== LOC107934339 Ervatamin-B, Gossypium hirsutum ==

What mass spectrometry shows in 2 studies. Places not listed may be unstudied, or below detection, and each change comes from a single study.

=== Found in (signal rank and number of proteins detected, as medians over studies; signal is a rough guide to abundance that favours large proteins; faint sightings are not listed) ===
mature pollen; no. 77 of 4400 (1 study)
anther; no. 76 of 3100 (1 study)
pollen; no. 420 of 810 (1 study)